**Rattus norvegicus Tbpl1 (TATA box-binding protein-like 1)**

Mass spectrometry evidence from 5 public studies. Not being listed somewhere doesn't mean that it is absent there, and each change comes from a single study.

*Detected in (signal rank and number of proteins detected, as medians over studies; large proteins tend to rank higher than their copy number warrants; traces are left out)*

- heart primordium; #3400 of 7200 (1 study)
- PC12 cells; #2600 of 3900 (1 study)
- kidney; #3200 of 5100 (1 study)
- testis; #3400 of 5600 (1 study)
- cultured neuronal cells; #4000 of 6300 (1 study)
- INS-1E cells; #5800 of 10000 (1 study)
- primitive heart tube; #4900 of 7100 (1 study)

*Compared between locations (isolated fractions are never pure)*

- Rattus norvegicus INS-1E cells; cytoplasm vs total lysate: 1.6x higher (n=3)